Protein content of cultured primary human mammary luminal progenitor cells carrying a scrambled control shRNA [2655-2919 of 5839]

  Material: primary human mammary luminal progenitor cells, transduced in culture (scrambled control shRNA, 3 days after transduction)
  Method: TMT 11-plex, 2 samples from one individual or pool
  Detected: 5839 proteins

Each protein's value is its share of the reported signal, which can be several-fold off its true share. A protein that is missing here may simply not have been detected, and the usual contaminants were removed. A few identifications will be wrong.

  NCEH1 Neutral cholesterol ester hydrolase 1 [59 ppm]
  SIK3 Serine/threonine-protein kinase SIK3 [59 ppm]
  TRIM56 E3 ubiquitin-protein ligase TRIM56 [59 ppm]
  RPRD2 Regulation of nuclear pre-mRNA domain-containing protein 2 [59 ppm]
  RUNX1 Runt-related transcription factor 1 [59 ppm]
  COX6B1 Cytochrome c oxidase subunit 6B1 [59 ppm]
  PPCS Phosphopantothenate--cysteine ligase [59 ppm]
  H6PD GDH/6PGL endoplasmic bifunctional protein [59 ppm]
  RAD23A UV excision repair protein RAD23 homolog A [59 ppm]
  STAU2 Double-stranded RNA-binding protein Staufen homolog 2 [59 ppm]
  WDFY1 WD repeat and FYVE domain-containing protein 1 [59 ppm]
  LLGL2 LLGL scribble cell polarity complex component 2 [59 ppm]
  MAP3K20 Mitogen-activated protein kinase kinase kinase 20 [59 ppm]
  BDH1 D-beta-hydroxybutyrate dehydrogenase, mitochondrial [59 ppm]
  MRPS28 Small ribosomal subunit protein bS1m [59 ppm]
  SNAP29 Synaptosomal-associated protein 29 [59 ppm]
  CTSV Cathepsin L2 [59 ppm]
  TIGAR Fructose-2,6-bisphosphatase TIGAR [59 ppm]
  STX12 Syntaxin-12 [59 ppm]
  SPAG7 Sperm-associated antigen 7 [59 ppm]
  CASP4 Caspase-4 [58 ppm]
  PAAF1 Proteasomal ATPase-associated factor 1 [58 ppm]
  SLC44A2 Choline transporter-like protein 2 [58 ppm]
  ZC3H18 Zinc finger CCCH domain-containing protein 18 [58 ppm]
  SNX30 Sorting nexin-30 [58 ppm]
  PRPSAP1 Phosphoribosyl pyrophosphate synthase-associated protein 1 [58 ppm]
  NELFA Negative elongation factor A [58 ppm]
  RBBP4 Histone-binding protein RBBP4 [58 ppm]
  QNG1 Queuosine 5'-phosphate N-glycosylase/hydrolase [58 ppm]
  AKAP8 A-kinase anchor protein 8 [58 ppm]
  SCCPDH Saccharopine dehydrogenase-like oxidoreductase [58 ppm]
  RRM2 Ribonucleoside-diphosphate reductase subunit M2 [58 ppm]
  SRSF10 Serine/arginine-rich splicing factor 10 [58 ppm]
  DEF6 Differentially expressed in FDCP 6 homolog [58 ppm]
  POGZ Pogo transposable element with ZNF domain [58 ppm]
  AKR1B10 Aldo-keto reductase family 1 member B10 [58 ppm]
  RPL39 Large ribosomal subunit protein eL39 [58 ppm]
  COG7 Conserved oligomeric Golgi complex subunit 7 [58 ppm]
  KPNA3 Importin subunit alpha-4 [58 ppm]
  MRPL13 Large ribosomal subunit protein uL13m [58 ppm]
  WDR36 WD repeat-containing protein 36 [57 ppm]
  DAXX Death domain-associated protein 6 [57 ppm]
  MRPL16 Large ribosomal subunit protein uL16m [57 ppm]
  CCNB1 G2/mitotic-specific cyclin-B1 [57 ppm]
  INPP1 Inositol polyphosphate 1-phosphatase [57 ppm]
  TFE3 Transcription factor E3 [57 ppm]
  THOC7 THO complex subunit 7 [57 ppm]
  GSDMD Gasdermin-D [57 ppm]
  MLPH Melanophilin [57 ppm]
  HDAC1 Histone deacetylase 1 [57 ppm]
  MAN2A1 Alpha-mannosidase 2 [57 ppm]
  SERPINE1 Plasminogen activator inhibitor 1 [57 ppm]
  HERC4 Probable E3 ubiquitin-protein ligase HERC4 [57 ppm]
  EMD Emerin [57 ppm]
  DIABLO Diablo IAP-binding mitochondrial protein [57 ppm]
  RRP12 RRP12-like protein [57 ppm]
  DNPH1 5-hydroxymethyl-dUMP N-hydrolase [57 ppm]
  HCCS Holocytochrome c-type synthase [57 ppm]
  LRBA Lipopolysaccharide-responsive and beige-like anchor protein [57 ppm]
  FIP1L1 Pre-mRNA 3'-end-processing factor FIP1 [57 ppm]
  MRPL38 Large ribosomal subunit protein mL38 [57 ppm]
  MFAP1 Microfibrillar-associated protein 1 [57 ppm]
  WDR26 WD repeat-containing protein 26 [57 ppm]
  GAR1 H/ACA ribonucleoprotein complex subunit 1 [57 ppm]
  AP1G2 AP-1 complex subunit gamma-like 2 [57 ppm]
  PRKCI Protein kinase C iota type [57 ppm]
  BCAT2 Branched-chain-amino-acid aminotransferase, mitochondrial [57 ppm]
  TUBGCP3 Gamma-tubulin complex component 3 [57 ppm]
  TFDP1 Transcription factor Dp-1 [57 ppm]
  CDC42EP4 Cdc42 effector protein 4 [57 ppm]
  PDCD6 Programmed cell death protein 6 [56 ppm]
  MRTFB Myocardin-related transcription factor B [56 ppm]
  RFC3 Replication factor C subunit 3 [56 ppm]
  EEFSEC Selenocysteine-specific elongation factor [56 ppm]
  BIN3 Bridging integrator 3 [56 ppm]
  RBM19 Probable RNA-binding protein 19 [56 ppm]
  NPM3 Nucleoplasmin-3 [56 ppm]
  OSGEP tRNA N6-adenosine threonylcarbamoyltransferase [56 ppm]
  ZFYVE19 Abscission/NoCut checkpoint regulator [56 ppm]
  CRYBG2 Beta/gamma crystallin domain-containing protein 2 [56 ppm]
  APLP2 Amyloid beta precursor like protein 2 [56 ppm]
  SRRM1 Serine/arginine repetitive matrix protein 1 [56 ppm]
  GNL2 Nucleolar GTP-binding protein 2 [56 ppm]
  TRMT1L tRNA (guanine(27)-N(2))-dimethyltransferase [56 ppm]
  ECE1 Endothelin-converting enzyme 1 [56 ppm]
  SLC27A4 Long-chain fatty acid transport protein 4 [56 ppm]
  MOCOS Molybdenum cofactor sulfurase [56 ppm]
  GCLC Glutamate--cysteine ligase catalytic subunit [56 ppm]
  CISD1 CDGSH iron-sulfur domain-containing protein 1 [56 ppm]
  SLC25A4 ADP/ATP translocase 1 [56 ppm]
  AP3D1 AP-3 complex subunit delta-1 [56 ppm]
  GSDME Gasdermin-E [56 ppm]
  DBR1 Lariat debranching enzyme [56 ppm]
  CRYAB Alpha-crystallin B chain [56 ppm]
  PLIN2 Perilipin-2 [56 ppm]
  ESR1 Estrogen receptor [56 ppm]
  KIF3A Kinesin-like protein KIF3A [56 ppm]
  PCM1 Pericentriolar material 1 protein [55 ppm]
  AIDA Axin interactor, dorsalization-associated protein [55 ppm]
  ITGB5 Integrin beta-5 [55 ppm]
  ARPIN Arpin [55 ppm]
  BPNT2 Golgi-resident adenosine 3',5'-bisphosphate 3'-phosphatase [55 ppm]
  UBE2Q1 Ubiquitin-conjugating enzyme E2 Q1 [55 ppm]
  IRS2 Insulin receptor substrate 2 [55 ppm]
  TOMM40 Mitochondrial import receptor subunit TOM40 homolog [55 ppm]
  SURF6 Surfeit locus protein 6 [55 ppm]
  NDUFA8 NADH dehydrogenase [ubiquinone] 1 alpha subcomplex subunit 8 [55 ppm]
  ADA Adenosine deaminase [55 ppm]
  LUC7L3 Luc7-like protein 3 [55 ppm]
  H2BC14 Histone H2B type 1-M [55 ppm]
  DOHH Deoxyhypusine hydroxylase [55 ppm]
  DARS2 Aspartate--tRNA ligase, mitochondrial [55 ppm]
  IRF2BPL Probable E3 ubiquitin-protein ligase IRF2BPL [55 ppm]
  TSC2 Tuberin [55 ppm]
  SSR1 Translocon-associated protein subunit alpha [55 ppm]
  SLC25A1 Tricarboxylate transport protein, mitochondrial [55 ppm]
  MORC3 MORC family CW-type zinc finger protein 3 [55 ppm]
  UBA5 Ubiquitin-like modifier-activating enzyme 5 [55 ppm]
  ACOT2 Acyl-coenzyme A thioesterase 2, mitochondrial [55 ppm]
  PI4K2A Phosphatidylinositol 4-kinase type 2-alpha [55 ppm]
  BAK1 Bcl-2 homologous antagonist/killer [55 ppm]
  MRPL21 Large ribosomal subunit protein bL21m [54 ppm]
  PHLDA1 Pleckstrin homology-like domain family A member 1 [54 ppm]
  DAB2 Disabled homolog 2 [54 ppm]
  GOLGA1 Golgin subfamily A member 1 [54 ppm]
  MRPS15 Small ribosomal subunit protein uS15m [54 ppm]
  RAB8A Ras-related protein Rab-8A [54 ppm]
  DDT D-dopachrome decarboxylase [54 ppm]
  APC Adenomatous polyposis coli protein [54 ppm]
  AMPD2 AMP deaminase 2 [54 ppm]
  LRRC57 Leucine-rich repeat-containing protein 57 [54 ppm]
  NUF2 Kinetochore protein Nuf2 [54 ppm]
  DLGAP4 Disks large-associated protein 4 [54 ppm]
  SARS2 Serine--tRNA ligase, mitochondrial [54 ppm]
  RSF1 Remodeling and spacing factor 1 [54 ppm]
  RBBP6 E3 ubiquitin-protein ligase RBBP6 [54 ppm]
  HACL1 2-hydroxyacyl-CoA lyase 1 [54 ppm]
  MPDZ Multiple PDZ domain protein [54 ppm]
  GNL3L Guanine nucleotide-binding protein-like 3-like protein [54 ppm]
  MIX23 Protein MIX23 [54 ppm]
  CHTOP Chromatin target of PRMT1 protein [54 ppm]
  YTHDC1 YTH domain-containing protein 1 [54 ppm]
  RAB35 Ras-related protein Rab-35 [54 ppm]
  BABAM1 BRISC and BRCA1-A complex member 1 [54 ppm]
  ARMT1 Damage-control phosphatase ARMT1 [53 ppm]
  SUGP1 SURP and G-patch domain-containing protein 1 [53 ppm]
  WDR48 WD repeat-containing protein 48 [53 ppm]
  ZMYM3 Zinc finger MYM-type protein 3 [53 ppm]
  GCSH Glycine cleavage system H protein, mitochondrial [53 ppm]
  PPP1R12C Protein phosphatase 1 regulatory subunit 12C [53 ppm]
  CDC42BPA Serine/threonine-protein kinase MRCK alpha [53 ppm]
  ISY1 Pre-mRNA-splicing factor ISY1 homolog [53 ppm]
  TMED7 Transmembrane emp24 domain-containing protein 7 [53 ppm]
  MLKL Mixed lineage kinase domain-like protein [53 ppm]
  ASCC3 Activating signal cointegrator 1 complex subunit 3 [53 ppm]
  ARL6IP5 PRA1 family protein 3 [53 ppm]
  HDGFL3 Hepatoma-derived growth factor-related protein 3 [53 ppm]
  CMC1 COX assembly mitochondrial protein homolog [53 ppm]
  PBXIP1 Pre-B-cell leukemia transcription factor-interacting protein 1 [53 ppm]
  STARD13 StAR-related lipid transfer protein 13 [53 ppm]
  GSTM3 Glutathione S-transferase Mu 3 [53 ppm]
  RBM26 RNA-binding protein 26 [53 ppm]
  ACAP2 Arf-GAP with coiled-coil, ANK repeat and PH domain-containing protein 2 [53 ppm]
  UBA52 Ubiquitin-ribosomal protein eL40 fusion protein [53 ppm]
  MICU1 Calcium uptake protein 1, mitochondrial [53 ppm]
  TRIP12 E3 ubiquitin-protein ligase TRIP12 [53 ppm]
  H3-3A Histone H3.3 [53 ppm]
  SIPA1L3 Signal-induced proliferation-associated 1-like protein 3 [53 ppm]
  MORF4L1 Mortality factor 4-like protein 1 [53 ppm]
  TNFAIP2 Tumor necrosis factor alpha-induced protein 2 [53 ppm]
  XRN1 5'-3' exoribonuclease 1 [53 ppm]
  SRSF11 Serine/arginine-rich splicing factor 11 [53 ppm]
  TJAP1 Tight junction-associated protein 1 [53 ppm]
  MSRB2 Methionine-R-sulfoxide reductase B2, mitochondrial [53 ppm]
  ALKBH5 RNA demethylase ALKBH5 [53 ppm]
  RAB32 Ras-related protein Rab-32 [53 ppm]
  COG6 Conserved oligomeric Golgi complex subunit 6 [53 ppm]
  MRPS16 Small ribosomal subunit protein bS16m [53 ppm]
  LIG1 DNA ligase 1 [53 ppm]
  RTN4 Reticulon-4 [52 ppm]
  USP39 Ubiquitin carboxyl-terminal hydrolase 39 [52 ppm]
  TRMT112 Multifunctional methyltransferase subunit TRM112-like protein [52 ppm]
  NNMT Nicotinamide N-methyltransferase [52 ppm]
  NOC3L Nucleolar complex protein 3 homolog [52 ppm]
  RBMS1 RNA-binding motif, single-stranded-interacting protein 1 [52 ppm]
  LGALS8 Galectin-8 [52 ppm]
  MRPL2 Large ribosomal subunit protein uL2m [52 ppm]
  TBC1D23 TBC1 domain family member 23 [52 ppm]
  EDC3 Enhancer of mRNA-decapping protein 3 [52 ppm]
  MT-CO2 Cytochrome c oxidase subunit 2 [52 ppm]
  TGFB2 Transforming growth factor beta-2 proprotein [52 ppm]
  DIP2B Disco-interacting protein 2 homolog B [52 ppm]
  HELLS Lymphoid-specific helicase [52 ppm]
  MAPKAPK3 MAP kinase-activated protein kinase 3 [52 ppm]
  RRP7A Ribosomal RNA-processing protein 7 homolog A [52 ppm]
  CCDC91 Coiled-coil domain-containing protein 91 [52 ppm]
  FRG1 Protein FRG1 [52 ppm]
  SNX27 Sorting nexin-27 [52 ppm]
  SMAD2 Mothers against decapentaplegic homolog 2 [52 ppm]
  ANKS1A Ankyrin repeat and SAM domain-containing protein 1A [52 ppm]
  CCDC25 Coiled-coil domain-containing protein 25 [52 ppm]
  CARM1 Histone-arginine methyltransferase CARM1 [52 ppm]
  NCSTN Nicastrin [52 ppm]
  SNRPC U1 small nuclear ribonucleoprotein C [52 ppm]
  TMEM165 Putative divalent cation/proton antiporter TMEM165 [52 ppm]
  LSG1 Large subunit GTPase 1 homolog [51 ppm]
  MPHOSPH6 M-phase phosphoprotein 6 [51 ppm]
  NACC1 Nucleus accumbens-associated protein 1 [51 ppm]
  RPS6KA4 Ribosomal protein S6 kinase alpha-4 [51 ppm]
  PKIB cAMP-dependent protein kinase inhibitor beta [51 ppm]
  AGR2 Anterior gradient protein 2 homolog [51 ppm]
  C12orf57 Protein C10 [51 ppm]
  ATF7IP Activating transcription factor 7-interacting protein 1 [51 ppm]
  UBAP1 Ubiquitin-associated protein 1 [51 ppm]
  RNF114 E3 ubiquitin-protein ligase RNF114 [51 ppm]
  ZNF330 Zinc finger protein 330 [51 ppm]
  NMT2 Glycylpeptide N-tetradecanoyltransferase 2 [51 ppm]
  SEC23B Protein transport protein Sec23B [51 ppm]
  CYP51A1 Lanosterol 14-alpha demethylase [51 ppm]
  ZNRD2 Protein ZNRD2 [51 ppm]
  RPA3 Replication protein A 14 kDa subunit [51 ppm]
  METTL14 N(6)-adenosine-methyltransferase non-catalytic subunit METTL14 [51 ppm]
  TRMT5 tRNA (guanine(37)-N(1))-methyltransferase [51 ppm]
  TRIM47 E3 ubiquitin-protein ligase TRIM47 [51 ppm]
  SPC25 Kinetochore protein Spc25 [51 ppm]
  CLIP2 CAP-Gly domain-containing linker protein 2 [51 ppm]
  PTER N-acetyltaurine hydrolase [51 ppm]
  LXN Latexin [51 ppm]
  L1CAM Neural cell adhesion molecule L1 [51 ppm]
  CCNE1 G1/S-specific cyclin-E1 [51 ppm]
  RABGEF1 Rab5 GDP/GTP exchange factor [51 ppm]
  CDC40 Pre-mRNA-processing factor 17 [50 ppm]
  PDGFRB Platelet-derived growth factor receptor beta [50 ppm]
  COG1 Conserved oligomeric Golgi complex subunit 1 [50 ppm]
  WDR70 WD repeat-containing protein 70 [50 ppm]
  IRF2BP1 Interferon regulatory factor 2-binding protein 1 [50 ppm]
  PODXL Podocalyxin [50 ppm]
  TLK2 Serine/threonine-protein kinase tousled-like 2 [50 ppm]
  NUDT2 Bis(5'-nucleosyl)-tetraphosphatase [asymmetrical] [50 ppm]
  IFI35 Interferon-induced 35 kDa protein [50 ppm]
  ADAM10 Disintegrin and metalloproteinase domain-containing protein 10 [50 ppm]
  MAOA Amine oxidase [flavin-containing] A [50 ppm]
  PLGRKT Plasminogen receptor (KT) [50 ppm]
  STAG2 Cohesin subunit SA-2 [50 ppm]
  BMS1 Ribosome biogenesis protein BMS1 homolog [50 ppm]
  DLG5 Disks large homolog 5 [50 ppm]
  FMNL1 Formin-like protein 1 [50 ppm]
  RPA2 Replication protein A 32 kDa subunit [50 ppm]
  MRPL49 Large ribosomal subunit protein mL49 [50 ppm]
  LBR Delta(14)-sterol reductase LBR [50 ppm]
  RAB10 Ras-related protein Rab-10 [50 ppm]
  ABHD11 sn-1-specific diacylglycerol lipase ABHD11 [50 ppm]
  DNAJA3 DnaJ homolog subfamily A member 3, mitochondrial [50 ppm]
  NRP1 Neuropilin-1 [50 ppm]
  MTX2 Metaxin-2 [50 ppm]
  PRP4K Serine/threonine-protein kinase PRP4 homolog [50 ppm]
  CDCA8 Borealin [50 ppm]
  ATP5MK ATP synthase F(0) complex subunit k, mitochondrial [50 ppm]
  DHTKD1 2-oxoadipate dehydrogenase complex component E1 [50 ppm]
  TSN Translin [50 ppm]
  TBK1 Serine/threonine-protein kinase TBK1 [50 ppm]
  ARMC1 Armadillo repeat-containing protein 1 [49 ppm]
  TRIM32 E3 ubiquitin-protein ligase TRIM32 [49 ppm]
  ZMYND8 MYND-type zinc finger-containing chromatin reader ZMYND8 [49 ppm]
  MOV10 Helicase MOV-10 [49 ppm]